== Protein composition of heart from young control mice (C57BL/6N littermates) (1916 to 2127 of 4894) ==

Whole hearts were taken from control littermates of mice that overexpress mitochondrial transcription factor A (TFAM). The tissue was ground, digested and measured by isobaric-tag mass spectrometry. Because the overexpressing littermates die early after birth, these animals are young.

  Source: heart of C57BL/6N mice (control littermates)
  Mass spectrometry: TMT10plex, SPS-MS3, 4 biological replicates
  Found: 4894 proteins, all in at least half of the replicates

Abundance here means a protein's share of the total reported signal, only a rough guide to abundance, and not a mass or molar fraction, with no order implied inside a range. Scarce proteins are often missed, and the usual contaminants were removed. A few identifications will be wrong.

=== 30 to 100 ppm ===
gene_name	accession	protein_name
Aak1	Q3UHJ0	AP2-associated protein kinase 1
Abcf3	Q8K268	ATP-binding cassette sub-family F member 3
Abi1	Q8CBW3	Abl interactor 1
Adprs	Q8CG72	ADP-ribosylhydrolase ARH3
Ahsa1	Q8BK64	Activator of 90 kDa heat shock protein ATPase homolog 1
Akap8	Q9DBR0	A-kinase anchor protein 8
Akr1e2	Q9DCT1	1,5-anhydro-D-fructose reductase
Alkbh3	Q8K1E6	Alpha-ketoglutarate-dependent dioxygenase alkB homolog 3
Alpk2	Q91ZB0	Alpha-protein kinase 2
Ampd3	O08739	AMP deaminase 3
Apex1	P28352	DNA repair nuclease/redox regulator APEX1
Apmap	Q9D7N9	Adipocyte plasma membrane-associated protein
Arglu1	Q3UL36	Arginine and glutamate-rich protein 1
Arhgap17	Q3UIA2	Rho GTPase-activating protein 17
Arhgef17	Q80U35	Rho guanine nucleotide exchange factor 17
Ate1	Q9Z2A5	Arginyl-tRNA--protein transferase 1
Atg3	Q9CPX6	Ubiquitin-like-conjugating enzyme ATG3
Atp5mj	P56379	ATP synthase F(0) complex subunit j, mitochondrial
Atp6v1d	P57746	V-type proton ATPase subunit D
Aurkaip1	Q9DCJ7	Small ribosomal subunit protein mS38
Banf1	O54962	Barrier-to-autointegration factor
Bin2	D3Z6Q9	Bridging integrator 2
Birc6	O88738	Dual E2 ubiquitin-conjugating enzyme/E3 ubiquitin-protein ligase BIRC6
Blmh	Q8R016	Bleomycin hydrolase
Bola2	Q8BGS2	BolA-like protein 2
Bsdc1	Q80Y55	BSD domain-containing protein 1
Btf3	Q64152	Transcription factor BTF3
Btf3l4	Q9CQH7	Transcription factor BTF3 homolog 4
Cand1	Q6ZQ38	Cullin-associated NEDD8-dissociated protein 1
Ccdc47	Q9D024	PAT complex subunit CCDC47
Ccdc50	Q810U5	Coiled-coil domain-containing protein 50
Cdv3	Q4VAA2	Protein CDV3
Cetn2	Q9R1K9	Centrin-2
Cfdp1	O88271	Craniofacial development protein 1
Cggbp1	Q8BHG9	CGG triplet repeat-binding protein 1
Chchd1	Q9CQA6	Small ribosomal subunit protein mS37
Cherp	Q8CGZ0	Calcium homeostasis endoplasmic reticulum protein
Cmc2	Q8K199	COX assembly mitochondrial protein 2 homolog
Coa6	Q8BGD8	Cytochrome c oxidase assembly factor 6 homolog
Col18a1	P39061	Collagen alpha-1(XVIII) chain
Col3a1	P08121	Collagen alpha-1(III) chain
Colgalt1	Q8K297	Procollagen galactosyltransferase 1
Cops5	O35864	COP9 signalosome complex subunit 5
Cpq	Q9WVJ3	Carboxypeptidase Q
Cpsf7	Q8BTV2	Cleavage and polyadenylation specificity factor subunit 7
Creb1	Q01147	Cyclic AMP-responsive element-binding protein 1
Csrp2	P97314	Cysteine and glycine-rich protein 2
Ctbp1	O88712	C-terminal-binding protein 1
Cul2	Q9D4H8	Cullin-2
Cyb5r1	Q9DB73	NADH-cytochrome b5 reductase 1
Cyth1	Q9QX11	Cytohesin-1
Dctn4	Q8CBY8	Dynactin subunit 4
Ddi2	A2ADY9	Protein DDI1 homolog 2
Dip2c	E9PWR4	Disco interacting protein 2 homolog C
Dnajc15	Q78YY6	DnaJ homolog subfamily C member 15
Dnajc9	Q91WN1	DnaJ homolog subfamily C member 9
Dpp3	Q99KK7	Dipeptidyl peptidase 3
Drg1	P32233	Developmentally-regulated GTP-binding protein 1
Dtna	Q9D2N4	Dystrobrevin alpha
Ears2	Q9CXJ1	Nondiscriminating glutamyl-tRNA synthetase EARS2, mitochondrial
Emc2	Q9CRD2	ER membrane protein complex subunit 2
Eml2	Q7TNG5	Echinoderm microtubule-associated protein-like 2
Exoc4	O35382	Exocyst complex component 4
Fabp7	P51880	Fatty acid-binding protein, brain
Fam98b	Q80VD1	Protein FAM98B
Fau	P62862	Ubiquitin-like FUBI-ribosomal protein eS30 fusion protein
Fbln5	Q9WVH9	Fibulin-5
Fermt3	Q8K1B8	Fermitin family homolog 3
Filip1l	Q6P6L0	Filamin A-interacting protein 1-like
Frg1	P97376	Protein FRG1
Frmd4a	Q8BIE6	FERM domain-containing protein 4A
Gbe1	Q9D6Y9	1,4-alpha-glucan-branching enzyme
Gigyf2	Q6Y7W8	GRB10-interacting GYF protein 2
Gipc1	Q9Z0G0	PDZ domain-containing protein GIPC1
Golga5	Q9QYE6	Golgin subfamily A member 5
Gorasp2	Q99JX3	Golgi reassembly-stacking protein 2
Gps1	Q99LD4	COP9 signalosome complex subunit 1
Gpsm1	Q6IR34	G-protein-signaling modulator 1
Hax1	O35387	HCLS1-associated protein X-1
Hspb8	Q9JK92	Heat shock protein beta-8
Iap	P03975	IgE-binding protein
Iars1	Q8BU30	Isoleucine--tRNA ligase, cytoplasmic
Ikbip	Q9DBZ1	Inhibitor of nuclear factor kappa-B kinase-interacting protein
Isoc1	Q91V64	Isochorismatase domain-containing protein 1
Ist1	Q9CX00	IST1 homolog
Itgav	P43406	Integrin alpha-V
Itih3	Q61704	Inter-alpha-trypsin inhibitor heavy chain H3
Itsn2	Q9Z0R6	Intersectin-2
Larp4b	Q6A0A2	La-related protein 4B
Lsm14a	Q8K2F8	Protein LSM14 homolog A
Lypla2	Q9WTL7	Acyl-protein thioesterase 2
Map2k2	Q63932	Dual specificity mitogen-activated protein kinase kinase 2
Map7	O88735	Ensconsin
Mapk3	Q63844	Mitogen-activated protein kinase 3
Mark3	Q03141	MAP/microtubule affinity-regulating kinase 3
Mcm3	P25206	DNA replication licensing factor MCM3
Mmab	Q9D273	Corrinoid adenosyltransferase MMAB
Mpp7	Q8BVD5	MAGUK p55 subfamily member 7
Mrps12	O35680	Small ribosomal subunit protein uS12m
Mtif3	Q9CZD5	Translation initiation factor IF-3, mitochondrial
Mybphl	Q5FW53	Myosin-binding protein H-like
Mycbp	Q9EQS3	c-Myc-binding protein
Mydgf	Q9CPT4	Myeloid-derived growth factor
Myg1	Q9JK81	MYG1 exonuclease
Myo9b	Q9QY06	Unconventional myosin-IXb
Naa10/Naa11	Q9QY36	N-alpha-acetyltransferase 10
Naalad2	Q9CZR2	N-acetylated-alpha-linked acidic dipeptidase 2
Naxd	Q9CZ42	ATP-dependent (S)-NAD(P)H-hydrate dehydratase
Ncln	Q8VCM8	BOS complex subunit NCLN
Ndrg1	Q62433	Protein NDRG1
Ndufaf7	Q9CWG8	Protein arginine methyltransferase NDUFAF7, mitochondrial
Ndufb1	P0DN34	NADH dehydrogenase [ubiquinone] 1 beta subcomplex subunit 1
Nedd4l	Q8CFI0	E3 ubiquitin-protein ligase NEDD4-like
Nek7	Q9ES74	Serine/threonine-protein kinase Nek7
Nfkb1	P25799	Nuclear factor NF-kappa-B p105 subunit
Nhp2	Q9CRB2	H/ACA ribonucleoprotein complex subunit 2
Nptn	P97300	Neuroplastin
Nt5c	Q9JM14	5'(3')-deoxyribonucleotidase, cytosolic type
Nt5c3b	Q3UFY7	7-methylguanosine phosphate-specific 5'-nucleotidase
Nubpl	Q9CWD8	Iron-sulfur cluster transfer protein NUBPL
Nudcd3	Q8R1N4	NudC domain-containing protein 3
Nup62	Q63850	Nuclear pore glycoprotein p62
Nup93	Q8BJ71	Nuclear pore complex protein Nup93
Nxf1	Q99JX7	Nuclear RNA export factor 1
P3h1	Q3V1T4	Prolyl 3-hydroxylase 1
Pam	P97467	Peptidyl-glycine alpha-amidating monooxygenase
Papln	Q9EPX2	Papilin
Pdcd5	P56812	Programmed cell death protein 5
Pdk1	Q8BFP9	[Pyruvate dehydrogenase (acetyl-transferring)] kinase isozyme 1, mitochondrial
Pdp1	Q3UV70	[Pyruvate dehydrogenase [acetyl-transferring]]-phosphatase 1, mitochondrial
Pdpr	Q7TSQ8	Pyruvate dehydrogenase phosphatase regulatory subunit, mitochondrial
Pds5a	Q6A026	Sister chromatid cohesion protein PDS5 homolog A
Pdzd2	E9Q1M1	PDZ domain-containing protein 2
Pelo	Q80X73	Protein pelota homolog
Pet100	P0DJE0	Protein PET100 homolog, mitochondrial
Pfn2	Q9JJV2	Profilin-2
Pgp	Q8CHP8	Glycerol-3-phosphate phosphatase
Plcd1	Q8R3B1	1-phosphatidylinositol 4,5-bisphosphate phosphodiesterase delta-1
Plekha6	Q7TQG1	Pleckstrin homology domain-containing family A member 6
Pnkd	A0A0R4J1J1	Paroxysmal nonkinesiogenic dyskinesia
Polr2e	Q80UW8	DNA-directed RNA polymerases I, II, and III subunit RPABC1
Ppp1r8	Q8R3G1	Nuclear inhibitor of protein phosphatase 1
Prkaa1	Q5EG47	5'-AMP-activated protein kinase catalytic subunit alpha-1
Prkca	P20444	Protein kinase C alpha type
Prorsd1	Q9D820	Prolyl-tRNA synthetase associated domain-containing protein 1
Psmb5	O55234	Proteasome subunit beta type-5
Ptbp3	Q8BHD7	Polypyrimidine tract-binding protein 3
Pym1	Q8CHP5	Partner of Y14 and mago
Rab1a	P62821	Ras-related protein Rab-1A
Rad50	P70388	DNA repair protein RAD50
Rangap1	P46061	Ran GTPase-activating protein 1
Rbm6	S4R1W5	RNA binding motif protein 6
Rbmxl1	Q91VM5	RNA binding motif protein, X-linked-like-1
Rcc2	Q8BK67	Protein RCC2
Rdh13	Q8CEE7	Retinol dehydrogenase 13
Rdh14	Q9ERI6	Retinol dehydrogenase 14
Rnase4	Q9JJH1	Ribonuclease 4
Rnf114	Q9ET26	E3 ubiquitin-protein ligase RNF114
Rnf20	Q5DTM8	E3 ubiquitin-protein ligase BRE1A
Rnf214	Q8BFU3	RING finger protein 214
Rpl36a	P83882	Large ribosomal subunit protein eL42
Rprd2	Q6NXI6	Regulation of nuclear pre-mRNA domain-containing protein 2
Rufy3	Q9D394	Protein RUFY3
Scaf11	E9PZM7	SR-related CTD-associated factor 11
Scfd1	Q8BRF7	Sec1 family domain-containing protein 1
Sdr39u1	Q5M8N4	Epimerase family protein SDR39U1
Sec23a	Q01405	Protein transport protein Sec23A
Selenbp1	P17563	Methanethiol oxidase
Serpina3n	Q91WP6	Serine protease inhibitor A3N
Sf3b3	Q921M3	Splicing factor 3B subunit 3
Sgcg	P82348	Gamma-sarcoglycan
Sike1	Q9CPR7	Suppressor of IKBKE 1
Slc27a1	Q60714	Long-chain fatty acid transport protein 1
Smap1	Q91VZ6	Stromal membrane-associated protein 1
Smc4	Q8CG47	Structural maintenance of chromosomes protein 4
Smyd2	Q8R5A0	N-lysine methyltransferase SMYD2
Snap91	Q61548	Clathrin coat assembly protein AP180
Sncg	Q9Z0F7	Gamma-synuclein
Snrpb2	Q9CQI7	U2 small nuclear ribonucleoprotein B''
Spag7	Q7TNE3	Sperm-associated antigen 7
Spats2l	Q91WJ7	SPATS2-like protein
Srsf10	Q9R0U0	Serine/arginine-rich splicing factor 10
Srsf11	Q3UIX4	Serine and arginine-rich splicing factor 11
Srsf7	Q8BL97	Serine/arginine-rich splicing factor 7
Stam2	O88811	Signal transducing adapter molecule 2
Stxbp1	O08599	Syntaxin-binding protein 1
Sugp2	Q8CH09	SURP and G-patch domain-containing protein 2
Tacc1	Q6Y685	Transforming acidic coiled-coil-containing protein 1
Taf7	Q9R1C0	Transcription initiation factor TFIID subunit 7
Tbx20	Q9ES03	T-box transcription factor TBX20
Tgfbi	P82198	Transforming growth factor-beta-induced protein ig-h3
Tigar	Q8BZA9	Fructose-2,6-bisphosphatase TIGAR
Tmed9	Q99KF1	Transmembrane emp24 domain-containing protein 9
Tp53bp1	P70399	TP53-binding protein 1
Tppp	Q7TQD2	Tubulin polymerization-promoting protein
Trak1	Q6PD31	Trafficking kinesin-binding protein 1
Tsc22d3	Q9Z2S7	TSC22 domain family protein 3
Tuba8	Q9JJZ2	Tubulin alpha-8 chain
Txnrd1	Q9JMH6	Thioredoxin reductase 1, cytoplasmic
Txnrd3	Q99MD6	Thioredoxin reductase 3
Ube2d3	P61079	Ubiquitin-conjugating enzyme E2 D3
Ubqln4	Q99NB8	Ubiquilin-4
Ubr4	A2AN08	E3 ubiquitin-protein ligase UBR4
Ugdh	O70475	UDP-glucose 6-dehydrogenase
Ulk1	O70405	Serine/threonine-protein kinase ULK1
Upf2	A2AT37	Regulator of nonsense transcripts 2
Usp15	Q8R5H1	Ubiquitin carboxyl-terminal hydrolase 15
Vcan	Q62059	Versican core protein
Vps25	Q9CQ80	Vacuolar protein-sorting-associated protein 25
Wasf2	Q8BH43	Actin-binding protein WASF2
Wasl	Q91YD9	Actin nucleation-promoting factor WASL
Znf326	O88291	DBIRD complex subunit ZNF326